## Rattus norvegicus A0A0G2K7N7 (Uncharacterized protein)

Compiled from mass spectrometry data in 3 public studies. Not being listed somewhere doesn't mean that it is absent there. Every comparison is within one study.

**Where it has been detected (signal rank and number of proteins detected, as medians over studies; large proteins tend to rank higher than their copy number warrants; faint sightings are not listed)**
- heart primordium [#2100 of 7200 (1 study)]
- primitive heart tube [#2100 of 7100 (1 study)]
- heart [#4600 of 6700 (1 study)]

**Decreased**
- 3 days of differentiation vs undifferentiated myoblasts [membrane-enriched fraction of rat L6 myoblast cell line differentiated into myotubes]: 1.4x (n=3)
- 7-day myotubes vs undifferentiated myoblasts [membrane-enriched fraction of rat L6 myoblast cell line differentiated into myotubes]: 1.8x (n=3)